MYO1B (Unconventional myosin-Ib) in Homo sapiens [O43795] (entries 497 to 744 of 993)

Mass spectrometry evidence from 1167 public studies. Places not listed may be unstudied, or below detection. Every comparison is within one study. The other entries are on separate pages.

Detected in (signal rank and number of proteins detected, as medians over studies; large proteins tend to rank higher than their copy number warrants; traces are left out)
- soleus muscle [#1800 of 5800 (1 study)]
- MO3.13 cells [#1300 of 3200 (1 study)]
- KM12SM cells [#1900 of 6700 (1 study)]
- pericytes [#1900 of 6500 (1 study)]
- endometrium [#1500 of 4000 (1 study)]
- choroid plexus organoids [#1900 of 6300 (1 study)]
- HepaRG cells [#1100 of 2200 (3 studies, 590 to 1200)]
- small airway [#1200 of 2600 (1 study)]
- OMM2.5 cells [#1400 of 3400 (1 study)]
- air-liquid interface bronchial epithelial cultures (Homo sapiens with Rhinovirus C) [#1100 of 1900 (1 study)]
- cerebral organoids [#1900 of 6100 (7 studies, 1100 to 3900)]
- iPSC-derived cardiomyocyte differentiation culture [#1600 of 4400 (1 study)]
- olfactory mucosa [#1400 of 3300 (1 study)]
- liver sinusoidal endothelial cells [#2000 of 6800 (1 study)]
- pancreatic tumor stroma [#1100 of 1900 (1 study)]
- kidney organoids [#1500 of 3800 (2 studies, 1100 to 2000)]
- OVSAHO cells [#1800 of 5000 (1 study)]
- HPAF-II cells [#1500 of 3400 (2 studies, 1200 to 1700)]
- ovarian carcinoma [#1700 of 4400 (1 study)]
- differentiated SH-SY5Y cells [#920 of 1300 (1 study)]
- EA.hy926 cells [#2200 of 7900 (2 studies, 1600 to 2900)]
- endothelial colony forming cells [#2300 of 8300 (1 study)]
- HAP1 cells [#2100 of 7100 (11 studies, middle half 1400 to 2400)]
- thyroid [#1100 of 1900 (1 study)]
- SNU-387 cells [#2000 of 6300 (2 studies, 1900 to 2100)]
- KGN cells [#1600 of 4100 (3 studies, 540 to 2700)]
- MelJuSo cells [#1800 of 5000 (2 studies, 1600 to 2000)]
- HEK293T cells [#2000 of 5800 (35 studies, middle half 1600 to 2600)]
- thrombus [#1200 of 2300 (1 study)]
- cardiac organoids [#1900 of 5100 (2 studies, 1600 to 2100)]
- mammary xenograft tumor (Homo sapiens with Mus musculus) [#2300 of 8100 (1 study)]
- HMEC-1 cells [#1500 of 3300 (1 study)]
- HT-29 cells [#2300 of 7500 (5 studies, 950 to 4000)]
- testis [#2000 of 5700 (1 study)]
- epidermis of skin equivalent [#1600 of 3700 (1 study)]
- HUVEC [#2300 of 7500 (4 studies, 1500 to 3300)]
- Huh-7 Lunet cells [#1400 of 2700 (1 study)]
- ChiPS4 cells [#1700 of 3900 (1 study)]
- internal thoracic artery endothelial cells [#1500 of 3000 (1 study)]
- amniotic fluid cells [#1400 of 2700 (1 study)]
- KM12C cells [#2200 of 6800 (1 study)]
- AC16 cells [#2200 of 6500 (2 studies, 1600 to 2700)]
- AML cells [#2100 of 6200 (2 studies, 580 to 3700)]
- NB4 cells [#2100 of 6000 (1 study)]
- carotid atherosclerotic plaque [#1800 of 4400 (1 study)]
- H1299 cells [#2100 of 5900 (2 studies, 1800 to 2400)]
- lung microvascular endothelial cells [#1900 of 4600 (1 study)]
- intrahepatic cholangiocarcinoma cell lines [#1400 of 2700 (1 study)]
- cancer cell lines [#2300 of 6900 (2 studies, 560 to 4100)]
- UPMM3 cells [#1600 of 3200 (1 study)]
- HEK293 Flp-In cells [#2600 of 8400 (1 study)]
- MDA-MB-415 cells [#1800 of 4000 (1 study)]
- pluripotent stem cells [#2100 of 5600 (1 study)]
- AGS cells [#2100 of 5300 (3 studies, 1700 to 2100)]
- meninges [#1600 of 3100 (1 study)]
- H1975 cells [#1600 of 3000 (1 study)]
- retinal pigment epithelium [#2400 of 7100 (1 study)]
- RPE1 cells [#1800 of 3800 (4 studies, 690 to 1900)]
- blastocyst [#2200 of 5800 (1 study)]
- visceral adipose tissue [#1400 of 2300 (1 study)]
- 22Rv1 cells [#2100 of 5200 (5 studies, 1400 to 3000)]
- teratoma [#1700 of 3400 (1 study)]
- VL-17A cells [#2300 of 6100 (1 study)]
- LN-229 cells [#1600 of 2900 (1 study)]
- subcutaneous adipose tissue [#1900 of 3900 (3 studies, 1300 to 2400)]
- ReN-derived astrocytes [#1400 of 2300 (1 study)]
- PANC-1 and stellate cell co-culture [#1400 of 2200 (1 study)]
- pheochromocytoma cells [#1800 of 3600 (1 study)]
- aortic endothelial cells [#2800 of 8600 (1 study)]
- pericytes (Homo sapiens with Human immunodeficiency virus 1 with Severe acute respiratory syndrome coronavirus 2) [#2400 of 6500 (1 study)]
- pericytes (Homo sapiens with Severe acute respiratory syndrome coronavirus 2) [#2400 of 6500 (1 study)]
- iPSC-derived midbrain dopaminergic neurons [#2500 of 6800 (2 studies)]
- SUIT-2 cells [#1500 of 2500 (1 study)]
- differentiated neurons [#1700 of 3200 (1 study)]
- diffuse intrinsic pontine glioma cells [#1800 of 3300 (1 study)]
- UPMM2 cells [#1700 of 3000 (1 study)]
- Expi293F cells [#1800 of 3400 (1 study)]
- OV231 cells [#2600 of 7200 (1 study)]
- left ventricle [#2500 of 6200 (3 studies, 2200 to 3500)]
- cytotrophoblast progenitor cells [#1700 of 2900 (1 study)]
- gingival crevicular fluid (Homo sapiens with microbial community) [#1500 of 2500 (1 study)]
- 2102Ep cells [#1800 of 3200 (1 study)]
- T-ALL cells [#2200 of 4800 (2 studies, 1400 to 2900)]
- CD4+ T cells [#2800 of 7700 (2 studies, 1600 to 3900)]
- bone marrow plasma cells [#2400 of 5900 (1 study)]
- epithelial cells [#1700 of 2900 (1 study)]
- RMG-1 cells [#1600 of 2500 (1 study)]
- BeWo b30 cells [#2000 of 4000 (1 study)]
- uterine fluid [#1600 of 2400 (1 study)]
- differentiated neural progenitor cells [#2500 of 5900 (1 study)]
- skull [#2100 of 4200 (2 studies, 1200 to 3100)]
- iPSC-derived macrophages [#3100 of 9100 (1 study)]
- A375R cells [#2500 of 5600 (1 study)]
- brain organoids (Homo sapiens with Oropouche virus) [#2400 of 5200 (1 study)]
- white matter [#2700 of 6900 (1 study)]
- cerebral cortex [#2500 of 5500 (2 studies, 1700 to 3200)]
- WM-266-4 cells [#1700 of 2500 (1 study)]
- SU-DIPGXIII cells [#1700 of 2600 (1 study)]
- sputum [#1700 of 2600 (1 study)]
- H1792 cells [#1800 of 2900 (1 study)]
- heart [#2200 of 4300 (2 studies, 2000 to 2500)]
- H1944 cells [#1800 of 2700 (1 study)]
- placenta [#1700 of 2500 (1 study)]
- THP-1 macrophages [#2500 of 5500 (5 studies, 950 to 3100)]
- stratum corneum [#2000 of 3500 (1 study)]
- tonsil [#2400 of 5000 (1 study)]
- stem cell-derived islets [#2400 of 4700 (1 study)]
- mammary epithelial and breast cancer cell lines [#2300 of 4300 (1 study)]
- adrenal gland [#2900 of 6900 (2 studies, 2000 to 3800)]
- glioblastoma tumor [#2000 of 3100 (1 study)]
- intestinal organoid monolayers (Homo sapiens with microbial community) [#2800 of 6300 (1 study)]
- jejunal enteroids [#2900 of 6700 (1 study)]
- coronary artery smooth muscle cells [#2200 of 3800 (1 study)]
- ileum [#2100 of 3500 (1 study)]
- temporal cortex [#2500 of 4800 (2 studies, 1900 to 3100)]
- HEK293T cells (Homo sapiens with Severe acute respiratory syndrome coronavirus 2) [#2600 of 5200 (1 study)]
- Kasumi-1 cells [#2300 of 4200 (1 study)]
- frontal lobe [#2000 of 3000 (1 study)]
- double-positive cells [#2800 of 5800 (1 study)]
- LNCaP cells [#2900 of 6300 (5 studies, 1900 to 3200)]
- tear fluid [#2100 of 3200 (2 studies, 1900 to 2300)]
- aortic valve [#2300 of 3800 (1 study)]
- Capan-2 cells [#2600 of 4900 (1 study)]
- H4 neuroglioma cells [#2200 of 3500 (1 study)]
- skull bone marrow [#2500 of 4300 (1 study)]
- Ewing sarcoma cells [#3300 of 7300 (1 study)]
- myocardium [#3000 of 6000 (1 study)]
- skeletal muscle [#2700 of 4900 (2 studies, 2300 to 3200)]
- perirhinal cortex [#2800 of 4900 (1 study)]
- monocyte-derived macrophages [#3200 of 6300 (2 studies, 2700 to 3800)]
- MIA PaCa-2 cells [#3400 of 6800 (3 studies, 2200 to 4700)]
- EBC-1 cells [#3500 of 7100 (1 study)]
- right atrium [#3000 of 5200 (2 studies, 2700 to 3300)]
- neurons [#3200 of 5800 (1 study)]
- brain [#3300 of 6300 (1 study)]
- Huh7 xenograft tumor (Homo sapiens with Mus musculus) [#2900 of 4400 (1 study)]
- iPSC-derived retinal pigment epithelium [#3800 of 7600 (1 study)]
- OV81.2 cells [#3800 of 7200 (1 study)]
- interventricular septum [#3400 of 5400 (1 study)]
- substantia nigra [#3400 of 5200 (1 study)]
- hippocampus [#3200 of 4700 (2 studies, 2900 to 3500)]
- LNCaP AI cells [#3800 of 6700 (1 study)]
- 2-cell embryo [#3600 of 6100 (1 study)]
- RS4;11 cells [#3600 of 5800 (1 study)]
- SKM-1 cells [#3700 of 6000 (1 study)]
- left atrium [#3400 of 5300 (1 study)]
- CA1 region of hippocampus [#3500 of 5300 (1 study)]
- LM3 cells [#3700 of 5300 (1 study)]
- OPM-2 cells [#4600 of 8100 (1 study)]
- EOL-1 cells [#3900 of 5900 (1 study)]
- microglia [#4400 of 7200 (1 study)]
- KG-1 cells [#4200 of 6000 (1 study)]
- A2780 cells [#4700 of 7300 (3 studies, 1800 to 4700)]
- JJN-3 cells [#5000 of 8400 (1 study)]
- K562 cells [#4600 of 7000 (2 studies, 4000 to 5200)]
- MM.1S cells [#4800 of 7600 (2 studies, 4400 to 5200)]
- MV4-11 cells [#5600 of 8400 (2 studies, 4900 to 6200)]
- NCI-H929 cells [#5900 of 8500 (1 study)]

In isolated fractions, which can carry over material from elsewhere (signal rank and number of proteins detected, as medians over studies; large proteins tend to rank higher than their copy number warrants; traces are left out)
- PANC-1 cells, extracellular vesicles [#25 of 2500 (1 study)]
- MCF7 cells, membrane and organelle fraction [#29 of 1800 (1 study)]
- PNT2 cells, membranes [#50 of 3000 (1 study)]
- A549 cells, early endosomes (Homo sapiens with Influenza A virus) [#84 of 7400 (1 study)]
- SK-N-BE(2)-C cells, plasma membrane [#74 of 4900 (1 study)]
- NBL-S cells, plasma membrane [#88 of 4800 (1 study)]
- Huh7 cells, nucleus [#84 of 4200 (1 study)]
- MCF-12F cells, mitochondria [#63 of 2100 (1 study)]
- fibroblasts, organelles [#120 of 6700 (1 study)]
- fibroblasts, organelles (Homo sapiens with Murine respirovirus) [#130 of 6700 (1 study)]
- cerebral cortex, microvessels [#120 of 6100 (1 study)]
- bronchial epithelial cells, mucus [#100 of 4000 (1 study)]
- nasal epithelial cells, mucus [#110 of 4000 (1 study)]
- metastatic melanoma tissue, extracellular vesicles [#140 of 6000 (1 study)]
- NB-EBC1 cells, plasma membrane [#150 of 5000 (1 study)]
- dermal fibroblasts, extracellular matrix [#84 of 1400 (1 study)]
- keratinocytes, integrin adhesion complexes [#90 of 1500 (1 study)]
- HIPEC cells, extracellular vesicles [#110 of 2200 (1 study)]
- SW480 cells, extracellular vesicles [#110 of 1600 (2 studies, 68 to 150)]
- NGP cells, plasma membrane [#210 of 5500 (1 study)]
- Caco-2 cells, membranes [#140 of 2600 (1 study)]
- Caco-2 cells, extracellular vesicles [#120 of 1700 (1 study)]
- HIPEC cells, extracellular vesicles (Homo sapiens with Human betaherpesvirus 5) [#140 of 2300 (1 study)]
- SH-SY5Y cells, plasma membrane [#210 of 4600 (1 study)]
- PC-3 cells, membranes [#210 of 4600 (1 study)]
- fibroblasts, nucleus [#260 of 6600 (1 study)]
- T24 cells, extracellular matrix [#97 of 880 (1 study)]
- lung fibroblasts, extracellular matrix [#97 of 850 (1 study)]
- Jurkat cells, extracellular vesicles [#220 of 4100 (2 studies, 78 to 350)]
- fibroblasts, nucleus (Homo sapiens with Murine respirovirus) [#280 of 6600 (1 study)]
- NLF cells, plasma membrane [#230 of 4300 (1 study)]
- HEK293T cells, microsomes [#280 of 6400 (1 study)]
- LAPC-4 cells, extracellular vesicles [#270 of 5600 (1 study)]
- DOK cells, migrasomes [#180 of 2300 (1 study)]
- placenta, extracellular matrix [#130 of 1100 (1 study)]
- HEK293 cells, polysome fractions 9-10 [#220 of 2900 (1 study)]
- trophectoderm stem cells, extracellular vesicles [#200 of 2300 (1 study)]
- iPSC-derived cardiac fibroblast matrix, decellularized extracellular matrix [#330 of 5700 (1 study)]
- virions (Zaire ebolavirus with Homo sapiens) [#250 of 3300 (1 study)]
- IMR-5 cells, plasma membrane [#290 of 4500 (1 study)]
- liver, low-speed pellet [#270 of 3600 (1 study)]
- HBEC34-KT cells, culture medium [#320 of 5000 (1 study)]
- brain microvessels, microvessels [#190 of 1600 (1 study)]
- IMR-90 cells, insoluble fraction [#400 of 7300 (1 study)]
- glioblastoma cells, mitochondria-associated membranes [#420 of 7500 (1 study)]
- BxPC-3 cells, extracellular vesicles (Homo sapiens with Rattus norvegicus) [#160 of 960 (1 study)]
- virions (Human betaherpesvirus 5 with Homo sapiens) [#250 of 2300 (2 studies, 110 to 390)]
- pancreatic stellate cells, cell surface [#220 of 1800 (1 study)]
- iPSC-derived astrocytes, extracellular vesicles [#320 of 3600 (1 study)]
- mammary epithelial cells, ribosomes [#160 of 880 (1 study)]
- Huh7 cells, cytoplasm [#400 of 5700 (1 study)]
- A549 cells, late endosomes (Homo sapiens with Influenza A virus) [#450 of 7200 (1 study)]
- HCT116 cells, membranes [#300 of 3100 (2 studies, 140 to 470)]
- Huh7 cells, polysomes (Homo sapiens with Dengue virus) [#160 of 880 (1 study)]
- Huh7 cells, polysomes [#180 of 990 (1 study)]
- bronchial epithelial cells, apical secretome [#130 of 500 (1 study)]
- engineered vascular tissue, ECM-enriched extract (guanidine) [#510 of 7800 (1 study)]
- MRC-5 cells, membranes [#310 of 2800 (1 study)]
- MDA-MB-231 cells, extracellular vesicles [#260 of 1800 (3 studies, 210 to 320)]
- skin fibroblasts, extracellular vesicles [#140 of 520 (1 study)]
- glomerulus, extracellular matrix-enriched fraction [#200 of 1100 (1 study)]
- myoblasts, membranes [#340 of 3000 (1 study)]
- BxPC-3 cells, extracellular vesicles [#160 of 650 (1 study)]
- rhabdomyosarcoma cells, membranes [#420 of 4500 (1 study)]
- BJ fibroblasts, protein aggregates [#250 of 1500 (1 study)]
- iPSC-derived astrocytes, extracellular vesicles (Homo sapiens with JC polyomavirus) [#380 of 3600 (1 study)]
- Huh7 cells, polysomes (Homo sapiens with Zika virus) [#200 of 960 (1 study)]
- HEK293T cells, extracellular vesicles [#420 of 4200 (1 study)]
- HCT116 cells, extracellular vesicles [#280 of 1800 (1 study)]
- U2OS cells, mitochondria [#300 of 2100 (1 study)]
- angular gyrus, sarkosyl-insoluble fraction [#580 of 7500 (1 study)]
- HEK293 cells, mitochondria [#380 of 3100 (4 studies, 210 to 900)]
- HepG2 cells, mitochondria [#280 of 1700 (1 study)]
- MCF10A cells, extracellular vesicles [#310 of 2100 (1 study)]
- RT4 cells, amyloid fraction [#250 of 1300 (1 study)]
- foreskin fibroblasts, nucleus [#470 of 4500 (1 study)]
- N/TERT keratinocytes, cell surface [#380 of 2800 (1 study)]
- H1299 cells, nuclear inclusions [#440 of 3300 (1 study)]
- Expi293F cells, extracellular vesicles [#410 of 2900 (1 study)]
- SH-SY5Y cells, cell surface [#370 of 2300 (1 study)]
- Huh7 cells, polysomes (Homo sapiens with Poliovirus) [#240 of 990 (1 study)]
- placental mesenchymal stromal cells, extracellular vesicles [#230 of 880 (1 study)]
- HCT116 cells, cytoplasm [#410 of 2700 (1 study)]
- U2OS cells, nucleus [#320 of 1600 (1 study)]
- BV-173 cells, cell surface [#410 of 2500 (1 study)]
- kidney tubulointerstitium, extracellular matrix-enriched fraction [#320 of 1500 (1 study)]
- HT-1197 cells, amyloid fraction [#320 of 1500 (1 study)]
- liver, microsomes [#520 of 3800 (1 study)]
- amniotic fluid, extracellular vesicles [#540 of 4100 (2 studies, 140 to 950)]
- COLO 205 cells, extracellular vesicles [#390 of 2100 (1 study)]